## ACTR3B, Actin-related protein 3B, Homo sapiens [Q9P1U1]

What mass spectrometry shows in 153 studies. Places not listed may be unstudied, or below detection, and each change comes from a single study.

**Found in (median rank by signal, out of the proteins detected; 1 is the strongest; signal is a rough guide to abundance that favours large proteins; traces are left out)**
SEM cells — #640 of 8100 (1 study)
aortic smooth muscle cells — #580 of 5300 (1 study)
lymphoma cell lines — #800 of 9100 (1 study)
premotor cortex — #520 of 3700 (1 study)
trophectoderm-like cells — #830 of 8600 (1 study)
CA1 region of hippocampus — #670 of 5300 (1 study)
PSN1 cells — #890 of 8900 (1 study)
pheochromocytoma cells — #590 of 3600 (1 study)
786-O cells — #400 of 1600 (1 study)
perirhinal cortex — #750 of 4900 (1 study)
entorhinal cortex — #790 of 4800 (1 study)
melanoma cells — #1000 of 7400 (1 study)
Caki-1 cells — #600 of 2200 (1 study)
BT-474 cells — #1200 of 8000 (2 studies, 680 to 1700)
temporal lobe — #860 of 3800 (1 study)
MCF10A cells — #1400 of 7300 (3 studies, 1300 to 5100)
frontal cortex — #1100 of 3900 (4 studies, 540 to 1300)
cerebral cortex — #1300 of 5500 (5 studies, 650 to 1600)
temporal cortex — #1200 of 4800 (2 studies)
occipital cortex — #1100 of 3800 (1 study)
hippocampus — #1200 of 4100 (4 studies, 440 to 1600)
dentate gyrus — #1300 of 4900 (1 study)
saliva — #620 of 1000 (1 study)
amygdala — #820 of 1700 (1 study)
middle temporal gyrus — #1100 of 3200 (1 study)
parietal cortex — #1200 of 3700 (1 study)
urinary bladder — #1400 of 4600 (1 study)
induced neurons — #1800 of 7600 (3 studies, 1400 to 4700)
brain — #1400 of 4300 (4 studies, 440 to 2500)
HT-29 cells — #2100 of 9100 (3 studies, 1300 to 2600)
tonsil — #1000 of 2200 (1 study)
dorsolateral prefrontal cortex — #1200 of 2800 (1 study)
sensorimotor cortex — #1300 of 3200 (1 study)
telencephalic organoids — #1800 of 5900 (1 study)
white matter — #1700 of 5200 (2 studies, 1300 to 2100)
heart — #1300 of 3200 (2 studies, 1300 to 1400)
prefrontal cortex — #970 of 1600 (3 studies, 580 to 1600)
urothelial cells — #2100 of 7500 (1 study)
iPSC-derived cortical neurons — #1700 of 4600 (1 study)
breast tumor — #1500 of 3800 (2 studies, 840 to 2200)
urothelial cells (Homo sapiens with BK polyomavirus) — #2200 of 7500 (1 study)
neural progenitor cells — #2200 of 7300 (3 studies, 1400 to 5200)
olfactory bulb — #1400 of 2700 (1 study)
medulla oblongata — #1400 of 2900 (1 study)
Mast97 cells — #2600 of 8700 (1 study)
substantia nigra — #2000 of 5000 (2 studies, 1900 to 2100)
PANC-1 cells — #2600 of 8200 (2 studies, 680 to 4500)
NB1 cells — #2600 of 8300 (2 studies, 1700 to 3600)
MAST109 cells — #2700 of 8700 (1 study)
cerebellum — #1800 of 3700 (5 studies, 1400 to 2000)
KCNR cells — #2800 of 8700 (1 study)
renal proximal tubular epithelial cells (Homo sapiens with BK polyomavirus) — #2600 of 7500 (1 study)
renal proximal tubular epithelial cells — #2600 of 7500 (1 study)
spleen — #1700 of 3200 (1 study)
HFFF-TERT fibroblasts (Homo sapiens with human cytomegalovirus) — #2600 of 7300 (1 study)
double-positive cells — #2400 of 5800 (1 study)
hCMEC/D3 cells — #1800 of 3200 (1 study)
ovary — #1600 of 2300 (1 study)
SK-N-BE(2) cells — #2900 of 7600 (1 study)
HepG2 cells — #2800 of 7200 (4 studies, 1600 to 5900)
meninges — #1600 of 2400 (1 study)
prostate — #1700 of 2500 (1 study)
neurons — #2600 of 5800 (1 study)
DLD-1 cells — #3300 of 9300 (2 studies, 1500 to 5100)
T cells — #2300 of 4400 (1 study)
SH-SY5Y cells — #3200 of 8700 (7 studies, 420 to 4700)
SK-N-BE(2)-C cells — #2400 of 4700 (1 study)
articular chondrocytes — #3000 of 7200 (1 study)
iPSC-derived dopaminergic neurons — #3400 of 8800 (1 study)
placenta barrier model — #3100 of 7200 (1 study)
RKO cells — #2700 of 5000 (2 studies, 320 to 5000)
cerebral organoids — #3200 of 6800 (4 studies, 2800 to 4000)
HEK293T cells — #3500 of 8300 (8 studies, middle half 2300 to 5400)
2-cell embryo — #3000 of 6100 (1 study)
blastocyst — #3000 of 5800 (1 study)
A375 cells — #3500 of 8000 (2 studies, 1700 to 5400)
prostate cancer cells — #3700 of 8400 (2 studies, 2500 to 4900)
breast — #3100 of 5900 (1 study)
SW480 cells — #3800 of 8800 (2 studies, 1900 to 5800)
HFFF-TERT fibroblasts (Homo sapiens with Human betaherpesvirus 5) — #3400 of 7000 (2 studies, 3200 to 3700)
iPSC-derived neurons — #3600 of 7500 (2 studies, 1800 to 5400)
medulloblastoma — #3700 of 7700 (2 studies, 3000 to 4400)
HCT116 cells — #3900 of 8300 (3 studies, 1400 to 5900)
GSC456 glioblastoma stem cells — #3700 of 7000 (1 study)
BE(2)-C cells — #3300 of 5400 (2 studies, 2400 to 4300)
fibroblasts — #3800 of 6800 (1 study)
iPSC-derived neuronal cells — #4000 of 7600 (1 study)
hESC-derived organoids — #3900 of 7200 (1 study)
SW1463 cells — #4500 of 8600 (1 study)
medulloblastoma tumor — #4400 of 8300 (1 study)
germinal vesicle oocytes — #3800 of 6000 (1 study)
MCF7 cells — #4400 of 8100 (2 studies, 4100 to 4700)
PNT1A cells — #3600 of 5300 (1 study)
fibroblasts (Homo sapiens with human cytomegalovirus) — #4100 of 6600 (1 study)
KM12 cells — #4200 of 6700 (1 study)
22Rv1 cells — #4000 of 6000 (2 studies, 3600 to 4400)
SUM159PT cells — #4200 of 6400 (1 study)
MIA PaCa-2 cells — #4400 of 6900 (4 studies, 1200 to 6000)
fibroblasts (Homo sapiens with Human betaherpesvirus 5) — #4400 of 6900 (1 study)
choroid plexus organoids — #4300 of 6300 (1 study)
midbrain organoids — #4400 of 6300 (1 study)
lung — #5200 of 8800 (3 studies, 520 to 5900)
hippocampal graft (Homo sapiens with Mus musculus) — #5000 of 7600 (1 study)
JJN-3 cells — #5300 of 8400 (1 study)
leukemic stem/progenitor cells — #5200 of 7800 (1 study)
LS180 cells — #6200 of 11000 (1 study)
mobilized peripheral blood CD34+ cells — #5400 of 8300 (1 study)
SW620 cells — #5400 of 7900 (1 study)
iPSC-derived neural cells — #5600 of 8300 (1 study)
ovarian tumor — #6100 of 8900 (1 study)
1321N1 cells — #6800 of 11000 (1 study)
Merkel cell carcinoma xenograft tumor (Homo sapiens with Mus musculus) — #6900 of 11000 (1 study)
SK-MEL-28 cells — #7000 of 11000 (1 study)
colorectal tumor — #7000 of 10000 (1 study)
Huh7 cells — #7300 of 11000 (1 study)

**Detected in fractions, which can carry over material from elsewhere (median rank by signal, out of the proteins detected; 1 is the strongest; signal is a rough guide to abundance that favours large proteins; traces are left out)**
angular gyrus, sarkosyl-insoluble fraction — #980 of 7500 (1 study)
angular gyrus, Sarkosyl-soluble fraction — #1000 of 4000 (1 study)
cerebral cortex, synaptoneurosomes — #1500 of 5400 (1 study)

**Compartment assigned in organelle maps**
cytosol, including cytoskeleton — HCC827 cells, NCI-H322 cells
actin cytoskeleton — HEK293 cells

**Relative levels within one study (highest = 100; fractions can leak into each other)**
RPMI-7951 cells 100, SH-4 cells 83, G-361 cells 80, SK-MEL-3 cells 61, down to A375 cells 42
stromal vascular fraction 100, white adipose tissue 48, adipocytes 39
fractions of HEK293T cells: whole 100, microsomes 91, REEP5-positive ER membrane vesicles 43

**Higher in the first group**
human 22Rv1 prostate cancer cells vs human RWPE-1 benign prostate epithelial cells | 22Rv1 prostate cancer cells vs benign RWPE-1 cells, both in MEM | quantified only in 22Rv1 (n=3)
human HCC827 lung adenocarcinoma cells | gefitinib-resistant HCC827/GR vs parental HCC827 | 8.1× (n=3)
H9 human embryonic stem cells differentiating into induced neurons by NGN2 induction | day 4 vs day 0 of neuronal differentiation | 1.3× (n=2)
H9 human embryonic stem cells differentiating into induced neurons by NGN2 induction | day 6 vs day 0 of neuronal differentiation | 1.4× (n=2)
H9 human embryonic stem cells differentiating into induced neurons by NGN2 induction | day 8 vs day 0 of neuronal differentiation | 1.5× (n=2)
H9 human embryonic stem cells differentiating into induced neurons by NGN2 induction | day 10 vs day 0 of neuronal differentiation | 1.6× (n=2)
H9 human embryonic stem cells differentiating into induced neurons by NGN2 induction | day 12 vs day 0 of neuronal differentiation | 1.7× (n=2)
human KOLF2.1J iPSCs differentiated into neurons in culture | day 10 of neuronal differentiation vs undifferentiated iPSCs | 1.9× (n=5)
human KOLF2.1J iPSCs differentiated into neurons in culture | day 14 of neuronal differentiation vs undifferentiated iPSCs | 2.7× (n=5)
human KOLF2.1J iPSCs differentiated into neurons in culture | day 21 of neuronal differentiation vs undifferentiated iPSCs | 3.3× (n=5)
human KOLF2.1J iPSCs differentiated into neurons in culture | day 28 of neuronal differentiation vs undifferentiated iPSCs | 2.7× (n=5)
human high-grade serous ovarian cancer cells | BCL2 inhibitor (72 h) vs DMSO | 1.7× (n=3)
human PC3 prostate cancer cells vs human RWPE-1 benign prostate epithelial cells | PC3 prostate cancer cells vs benign RWPE-1 cells, both in MEM | quantified only in PC3 (n=3)
human SH-SY5Y neuroblastoma cells | differentiated vs undifferentiated, wild type | 4.6× (n=3)

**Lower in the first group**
primary B cells isolated from human peripheral blood and cultured | EBV infection (2 days) vs uninfected | 1.5× (n=3)
primary B cells isolated from human peripheral blood and cultured | EBV infection (4 days) vs uninfected | 1.7× (n=3)
primary B cells isolated from human peripheral blood and cultured | EBV infection (7 days) vs uninfected | 1.8× (n=3)
primary B cells isolated from human peripheral blood and cultured | EBV infection (14 days) vs uninfected | 1.6× (n=3)
primary B cells isolated from human peripheral blood and cultured | EBV infection (28 days) vs uninfected | 1.7× (n=3)
differentiated epithelial cells of human colon organoids grown in vitro vs stem cells of human colon organoids grown in vitro | differentiated cells vs stem cells | 1.6× (n=3)
human HEK293T cells | chronic heat stress 39 °C for 4 days vs 37 °C, Hsp90α knockout | 1.5× (n=3)
human HEK293T cells | chronic heat stress 39 °C for 4 days vs 37 °C, Hsp90β knockout | 1.8× (n=3)
human induced pluripotent stem cells differentiated into keratinocytes in culture | passage 0 vs day 17 of differentiation | quantified only in Day 17 (n=5)
human Ff-I01 iPSCs differentiated into hepatocyte-like cells in 2D culture | day 4 of differentiation vs day 0 iPSCs | 1.6× (n=2)
human Ff-I01 iPSCs differentiated into hepatocyte-like cells in 2D culture | day 7 of differentiation vs day 0 iPSCs | 1.8× (n=3)
human Ff-I01 iPSCs differentiated into hepatocyte-like cells in 2D culture | day 21 of differentiation vs day 0 iPSCs | 2.2× (n=3)
human SH-SY5Y neuroblastoma cells | retinoic acid (7 days) vs vehicle | quantified only in vehicle 7 d (n=3)

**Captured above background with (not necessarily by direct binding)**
anti-FLAG pull-downs from human HEK293T cells | RPL19-9xFLAG pull-down vs parental HEK293T pull-down | quantified only in RPL19 bait (n=4)

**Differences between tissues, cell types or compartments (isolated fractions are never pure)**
Homo sapiens | primary adipocytes vs stromal vascular fraction | 2.3× lower (n=7)
extracellular vesicles isolated by density gradient from postmortem brain tissue of individuals with Alzheimer's disease | density fraction 8 vs fraction 1 | 2.2× lower (n=5)
Homo sapiens CD4+ T cells | nucleus vs cytosol, resting cells | 2× lower (n=3)
Homo sapiens CD4+ T cells | membrane/organelle fraction vs cytosol, resting cells | 2.5× lower (n=3)
cortical brain tissue of healthy adult humans | isolated cerebral vessels vs bulk cortical tissue | 5.9× lower (n=4)
Homo sapiens | hSYN1::dTomato+ neurons vs SOX2::EGFP+ progenitors at day 60 | 1.5× lower (n=3)
Homo sapiens prefrontal cortex | large EVs vs small EVs, both from non-demented controls | 6.2× lower (n=3, technical repeats)
human SW620 colorectal cancer cells | small extracellular vesicles vs cell lysate | quantified only in SW620 sEV (n=3)
Homo sapiens | whole adipose tissue vs stromal vascular fraction | 1.8× lower (n=7)
laser-microdissected formalin-fixed post-mortem human brain tissue | white matter vs cortex in control brain | 39× lower (n=3)

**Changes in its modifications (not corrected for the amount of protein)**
S322 phosphorylation (Q9P1U1): human RPE-1 retinal pigment epithelial cells | DYRK1A(WT)-SFB overexpression vs parental | 1.6× lower (n=4)
S322 phosphorylation (Q9P1U1): human RPE-1 retinal pigment epithelial cells | kinase-dead DYRK1A(K188R)-SFB vs wild-type DYRK1A-SFB overexpression | 1.5× higher (n=4)